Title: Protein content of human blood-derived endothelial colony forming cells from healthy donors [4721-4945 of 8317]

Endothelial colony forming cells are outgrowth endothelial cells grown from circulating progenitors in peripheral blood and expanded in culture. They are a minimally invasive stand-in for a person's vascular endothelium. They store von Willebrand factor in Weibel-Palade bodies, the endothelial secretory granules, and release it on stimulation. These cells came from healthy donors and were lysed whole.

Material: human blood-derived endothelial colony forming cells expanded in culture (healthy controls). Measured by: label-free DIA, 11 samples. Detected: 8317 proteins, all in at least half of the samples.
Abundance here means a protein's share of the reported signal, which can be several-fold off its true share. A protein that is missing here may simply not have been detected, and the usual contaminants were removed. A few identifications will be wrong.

MICU2 (Calcium uptake protein 2, mitochondrial): 17 ppm; LYAR (Cell growth-regulating nucleolar protein): 17 ppm; MMTAG2 (Multiple myeloma tumor-associated protein 2): 17 ppm; DERPC (Decreased expression in renal and prostate cancer protein): 17 ppm; PCK2 (Phosphoenolpyruvate carboxykinase [GTP], mitochondrial): 17 ppm; SEC23B (Protein transport protein Sec23B): 17 ppm; PRAMEF18 (PRAME family member 18): 17 ppm; FBXL8 (F-box/LRR-repeat protein 8): 17 ppm; ERG28 (Ergosterol biosynthetic protein 28 homolog): 17 ppm; EMCN (Endomucin): 17 ppm; AACS (Acetoacetyl-CoA synthetase): 17 ppm; MYCBP2 (E3 ubiquitin-protein ligase MYCBP2): 17 ppm; WDR70 (WD repeat-containing protein 70): 17 ppm; CPSF4 (Cleavage and polyadenylation specificity factor subunit 4): 17 ppm; MARK2 (Serine/threonine-protein kinase MARK2): 17 ppm; RAB2B (Ras-related protein Rab-2B): 17 ppm; WNK4/WNK1 (Serine/threonine-protein kinase WNK4): 17 ppm.
PHKB (Phosphorylase b kinase regulatory subunit beta): 17 ppm; MARK3 (MAP/microtubule affinity-regulating kinase 3): 16 ppm; WWC3 (Protein WWC3): 16 ppm; STX18 (Syntaxin-18): 16 ppm; SFXN2 (Sideroflexin-2): 16 ppm; CYBRD1 (Plasma membrane ascorbate-dependent reductase CYBRD1): 16 ppm; CYTH1 (Cytohesin-1): 16 ppm; UNG (Uracil-DNA glycosylase): 16 ppm; LAMP3 (Lysosome-associated membrane glycoprotein 3): 16 ppm; RIN2 (Ras and Rab interactor 2): 16 ppm; RB1CC1 (RB1-inducible coiled-coil protein 1): 16 ppm; LYRM4 (LYR motif-containing protein 4): 16 ppm; FDX1 (Adrenodoxin, mitochondrial): 16 ppm; CAMKK2 (Calcium/calmodulin-dependent protein kinase kinase 2): 16 ppm; B4GALT1 (Beta-1,4-galactosyltransferase 1): 16 ppm; CTBS (Di-N-acetylchitobiase): 16 ppm; TANGO2 (Transport and Golgi organization protein 2 homolog): 16 ppm.
STXBP4 (Syntaxin-binding protein 4): 16 ppm; ELMOD2 (ELMO domain-containing protein 2): 16 ppm; TMEM181 (Transmembrane protein 181): 16 ppm; GFOD2 (Glucose-fructose oxidoreductase domain-containing protein 2): 16 ppm; CNOT11 (CCR4-NOT transcription complex subunit 11): 16 ppm; ZCCHC17 (Zinc finger CCHC domain-containing protein 17): 16 ppm; MIER1 (Mesoderm induction early response protein 1): 16 ppm; MED12 (Mediator of RNA polymerase II transcription subunit 12): 16 ppm; CC2D1B (Coiled-coil and C2 domain-containing protein 1B): 16 ppm; ACSL5 (Long-chain-fatty-acid--CoA ligase 5): 16 ppm; GXYLT1 (Glucoside xylosyltransferase 1): 16 ppm; GDPD5 (Glycerophosphodiester phosphodiesterase domain-containing protein 5): 16 ppm; USP19 (Ubiquitin carboxyl-terminal hydrolase 19): 16 ppm; SEC14L1 (SEC14-like protein 1): 16 ppm; NKRF (NF-kappa-B-repressing factor): 16 ppm; LPCAT4 (Lysophospholipid acyltransferase LPCAT4): 16 ppm; TRAPPC11 (Trafficking protein particle complex subunit 11): 16 ppm.
MPC2 (Mitochondrial pyruvate carrier 2): 16 ppm; RIN1 (Ras and Rab interactor 1): 16 ppm; FRMD4A (FERM domain-containing protein 4A): 16 ppm; ZBTB10 (Zinc finger and BTB domain-containing protein 10): 16 ppm; SLC35E1 (Solute carrier family 35 member E1): 16 ppm; MDN1 (Midasin): 16 ppm; TARBP1 (tRNA (guanosine(18)-2'-O)-methyltransferase TARBP1): 16 ppm; TRAPPC10 (Trafficking protein particle complex subunit 10): 16 ppm; POLR2J/POLR2J2 (DNA-directed RNA polymerase II subunit RPB11-a): 16 ppm; RNASEH2A (Ribonuclease H2 subunit A): 16 ppm; APBB2 (Amyloid beta precursor protein binding family B member 2): 16 ppm; LACTB2 (Endoribonuclease LACTB2): 16 ppm; RELCH (RAB11-binding protein RELCH): 16 ppm; DERL2 (Derlin-2): 16 ppm; RGS3 (Regulator of G-protein signaling 3): 16 ppm; FOXRED1 (FAD-dependent oxidoreductase domain-containing protein 1): 16 ppm; APOBEC3C (DNA dC->dU-editing enzyme APOBEC-3C): 16 ppm.
CLDN11 (Claudin-11): 16 ppm; LRATD2 (Protein LRATD2): 16 ppm; SCRN3 (Secernin-3): 16 ppm; NT5C3A (Cytosolic 5'-nucleotidase 3A): 16 ppm; ANKHD1 (Ankyrin repeat and KH domain-containing protein 1): 16 ppm; TTC17 (Tetratricopeptide repeat protein 17): 16 ppm; AGAP3 (Arf-GAP with GTPase, ANK repeat and PH domain-containing protein 3): 16 ppm; EXTL2 (Exostosin-like 2): 16 ppm; PAXBP1 (PAX3- and PAX7-binding protein 1): 16 ppm; HERC1 (Probable E3 ubiquitin-protein ligase HERC1): 16 ppm; RPP25L (Ribonuclease P protein subunit p25-like protein): 16 ppm; CRLF3 (Cytokine receptor-like factor 3): 16 ppm; TRIM56 (E3 ubiquitin-protein ligase TRIM56): 16 ppm; SLC25A15 (Mitochondrial ornithine transporter 1): 16 ppm; FCHSD2 (F-BAR and double SH3 domains protein 2): 16 ppm; MAPK8 (Mitogen-activated protein kinase 8): 16 ppm; INTS7 (Integrator complex subunit 7): 16 ppm.
SMAD4 (Mothers against decapentaplegic homolog 4): 16 ppm; UVRAG (UV radiation resistance-associated gene protein): 16 ppm; USHBP1 (Harmonin-binding protein USHBP1): 16 ppm; NBN (Nibrin): 16 ppm; MED18 (Mediator of RNA polymerase II transcription subunit 18): 16 ppm; WASF3 (Actin-binding protein WASF3): 16 ppm; CAPN7 (Calpain-7): 16 ppm; VWA8 (von Willebrand factor A domain-containing protein 8): 16 ppm; NISCH (Nischarin): 16 ppm; SPARCL1 (SPARC-like protein 1): 16 ppm; PTPN9 (Tyrosine-protein phosphatase non-receptor type 9): 16 ppm; ARHGAP23 (Rho GTPase-activating protein 23): 16 ppm; EVA1A (Protein eva-1 homolog A): 16 ppm; WDR48 (WD repeat-containing protein 48): 16 ppm; TNIK (TRAF2 and NCK-interacting protein kinase): 16 ppm; SLC11A2 (Natural resistance-associated macrophage protein 2): 16 ppm; TUSC2 (Tumor suppressor candidate 2): 16 ppm.
GTF3C3 (General transcription factor 3C polypeptide 3): 16 ppm; MAFF (Transcription factor MafF): 16 ppm; LRIF1 (Ligand-dependent nuclear receptor-interacting factor 1): 16 ppm; TSEN15 (tRNA-splicing endonuclease subunit Sen15): 16 ppm; ABCA3 (Phospholipid-transporting ATPase ABCA3): 16 ppm; CASK (Peripheral plasma membrane protein CASK): 16 ppm; UNC119B (Protein unc-119 homolog B): 16 ppm; FMC1 (Protein FMC1 homolog): 16 ppm; RRP8 (Ribosomal RNA-processing protein 8): 16 ppm; MCM3AP (Germinal-center associated nuclear protein): 16 ppm; MID1 (E3 ubiquitin-protein ligase Midline-1): 16 ppm; RBBP6 (E3 ubiquitin-protein ligase RBBP6): 16 ppm; USP6NL (USP6 N-terminal-like protein): 16 ppm; BRAT1 (Integrator complex assembly factor BRAT1): 16 ppm; AP3M2 (AP-3 complex subunit mu-2): 16 ppm; MCEE (Methylmalonyl-CoA epimerase, mitochondrial): 16 ppm; BLOC1S4 (Biogenesis of lysosome-related organelles complex 1 subunit 4): 16 ppm.
WDR55 (WD repeat-containing protein 55): 16 ppm; ALG12 (Dol-P-Man:Man(7)GlcNAc(2)-PP-Dol alpha-1,6-mannosyltransferase): 16 ppm; RNF5 (E3 ubiquitin-protein ligase RNF5): 16 ppm; TRIP11 (Thyroid receptor-interacting protein 11): 16 ppm; SLC37A3 (Sugar phosphate exchanger 3): 16 ppm; RSRC2 (Arginine/serine-rich coiled-coil protein 2): 16 ppm; OTUD4 (OTU domain-containing protein 4): 16 ppm; ATG12 (Ubiquitin-like protein ATG12): 16 ppm; COL12A1 (Collagen alpha-1(XII) chain): 16 ppm; ABHD13 (Protein ABHD13): 16 ppm; B4GALT7 (Beta-1,4-galactosyltransferase 7): 16 ppm; AP5Z1 (AP-5 complex subunit zeta-1): 16 ppm; SEC11C (Signal peptidase complex catalytic subunit SEC11C): 16 ppm; CD320 (CD320 antigen): 16 ppm; CCDC186 (Coiled-coil domain-containing protein 186): 16 ppm; MAN1A2 (Mannosyl-oligosaccharide 1,2-alpha-mannosidase IB): 16 ppm; LIMD2 (LIM domain-containing protein 2): 16 ppm.
SAAL1 (Protein SAAL1): 16 ppm; FAM185A (Protein FAM185A): 16 ppm; ARHGEF18 (Rho guanine nucleotide exchange factor 18): 16 ppm; SMAD3 (Mothers against decapentaplegic homolog 3): 15 ppm; HAUS1 (HAUS augmin-like complex subunit 1): 15 ppm; SESTD1 (SEC14 domain and spectrin repeat-containing protein 1): 15 ppm; PRXL2C (Peroxiredoxin-like 2C): 15 ppm; DPCD (Protein DPCD): 15 ppm; GIPC2 (PDZ domain-containing protein GIPC2): 15 ppm; CD82 (CD82 antigen): 15 ppm; ELOVL1 (Very long chain fatty acid elongase 1): 15 ppm; TFDP1 (Transcription factor Dp-1): 15 ppm; CNOT10 (CCR4-NOT transcription complex subunit 10): 15 ppm; PLEKHF2 (Pleckstrin homology domain-containing family F member 2): 15 ppm; GPATCH8 (G patch domain-containing protein 8): 15 ppm; RMC1 (Regulator of MON1-CCZ1 complex): 15 ppm; ANKRD13A (Ankyrin repeat domain-containing protein 13A): 15 ppm.
RNF14 (E3 ubiquitin-protein ligase RNF14): 15 ppm; INTS6 (Integrator complex subunit 6): 15 ppm; KIN (DNA/RNA-binding protein KIN17): 15 ppm; CDH11 (Cadherin-11): 15 ppm; MICAL3 ([F-actin]-monooxygenase MICAL3): 15 ppm; ENOSF1 (Mitochondrial enolase superfamily member 1): 15 ppm; COBLL1 (Cordon-bleu protein-like 1): 15 ppm; RHBDF2 (Inactive rhomboid protein 2): 15 ppm; INTS2 (Integrator complex subunit 2): 15 ppm; ITGB4 (Integrin beta-4): 15 ppm; DCP2 (m7GpppN-mRNA hydrolase): 15 ppm; RSL24D1 (Probable ribosome biogenesis protein RLP24): 15 ppm; ZBTB7A (Zinc finger and BTB domain-containing protein 7A): 15 ppm; LPCAT3 (Lysophospholipid acyltransferase 5): 15 ppm; TIMM29 (Mitochondrial import inner membrane translocase subunit Tim29): 15 ppm; TMEM120A (Transmembrane protein 120A): 15 ppm; GBP4 (Guanylate-binding protein 4): 15 ppm.
THSD1 (Thrombospondin type-1 domain-containing protein 1): 15 ppm; PRKD3 (Serine/threonine-protein kinase D3): 15 ppm; LTBP4 (Latent-transforming growth factor beta-binding protein 4): 15 ppm; CLCN3 (H(+)/Cl(-) exchange transporter 3): 15 ppm; SETD1A (Histone-lysine N-methyltransferase SETD1A): 15 ppm; N4BP3 (NEDD4-binding protein 3): 15 ppm; WDR4 (tRNA (guanine-N(7)-)-methyltransferase non-catalytic subunit WDR4): 15 ppm; PKLR (Pyruvate kinase PKLR): 15 ppm; MTMR14 (Phosphatidylinositol-3,5-bisphosphate 3-phosphatase MTMR14): 15 ppm; BAG5 (BAG family molecular chaperone regulator 5): 15 ppm; NCKIPSD (NCK-interacting protein with SH3 domain): 15 ppm; MYRIP (Rab effector MyRIP): 15 ppm; TMEM128 (Transmembrane protein 128): 15 ppm; RPP21 (Ribonuclease P protein subunit p21): 15 ppm; TANC2 (Protein TANC2): 15 ppm; PSEN1 (Presenilin-1): 15 ppm; LSM14B (Protein LSM14 homolog B): 15 ppm.
KIAA1586 (E3 SUMO-protein ligase KIAA1586): 15 ppm; CCM2 (Cerebral cavernous malformations 2 protein): 15 ppm; TACSTD2 (Tumor-associated calcium signal transducer 2): 15 ppm; RALGPS2 (Ras-specific guanine nucleotide-releasing factor RalGPS2): 15 ppm; CHUK (Inhibitor of nuclear factor kappa-B kinase subunit alpha): 15 ppm; STARD7 (StAR-related lipid transfer protein 7, mitochondrial): 15 ppm; GCHFR (GTP cyclohydrolase 1 feedback regulatory protein): 15 ppm; TCN2 (Transcobalamin-2): 15 ppm; KIAA1191 (Putative monooxygenase p33MONOX): 15 ppm; UBR7 (Putative E3 ubiquitin-protein ligase UBR7): 15 ppm; FAM124B (Protein FAM124B): 15 ppm; TRAF6 (TNF receptor-associated factor 6): 15 ppm; MBLAC2 (Acyl-coenzyme A thioesterase MBLAC2): 15 ppm; TOE1 (Target of EGR1 protein 1): 15 ppm; ARHGEF6 (Rho guanine nucleotide exchange factor 6): 15 ppm; MED29 (Mediator of RNA polymerase II transcription subunit 29): 15 ppm; ARAF (Serine/threonine-protein kinase A-Raf): 15 ppm.
DMAC2L (ATP synthase subunit s, mitochondrial): 15 ppm; VPS72 (Vacuolar protein sorting-associated protein 72 homolog): 15 ppm; RIPK2 (Receptor-interacting serine/threonine-protein kinase 2): 15 ppm; NUDT16L1 (Tudor-interacting repair regulator protein): 15 ppm; GPSM1 (G-protein-signaling modulator 1): 15 ppm; TYMP (Thymidine phosphorylase): 15 ppm; CCDC88C (Protein Daple): 15 ppm; STARD13 (StAR-related lipid transfer protein 13): 15 ppm; MRFAP1 (MORF4 family-associated protein 1): 15 ppm; ATRX (Transcriptional regulator ATRX): 15 ppm; MED16 (Mediator of RNA polymerase II transcription subunit 16): 15 ppm; PSMG3 (Proteasome assembly chaperone 3): 15 ppm; TNFAIP8L3 (Tumor necrosis factor alpha-induced protein 8-like protein 3): 15 ppm; XIAP (E3 ubiquitin-protein ligase XIAP): 15 ppm; MMAB (Corrinoid adenosyltransferase MMAB): 15 ppm; TXLNG (Gamma-taxilin): 15 ppm; ZNF706 (Zinc finger protein 706): 15 ppm.
TMED3 (Transmembrane emp24 domain-containing protein 3): 15 ppm; ISCA2 (Iron-sulfur cluster assembly 2 homolog, mitochondrial): 15 ppm; HEATR5B (HEAT repeat-containing protein 5B): 15 ppm; CBLL1 (E3 ubiquitin-protein ligase Hakai): 15 ppm.